A0A287N0I1, Ribonuclease, Hordeum vulgare

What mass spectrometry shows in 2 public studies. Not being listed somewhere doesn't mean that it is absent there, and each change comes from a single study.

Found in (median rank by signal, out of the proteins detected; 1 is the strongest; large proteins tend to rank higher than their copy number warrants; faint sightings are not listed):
- root tip — #120 of 3900 (1 study)
- root — #120 of 1900 (1 study)
- shoot — #130 of 1800 (1 study)

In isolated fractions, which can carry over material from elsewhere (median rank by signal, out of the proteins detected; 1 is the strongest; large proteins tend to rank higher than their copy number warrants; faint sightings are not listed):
- root tip, chromosome-depleted fraction — #47 of 4200 (1 study)
- root tip, chromosomes — #200 of 3400 (1 study)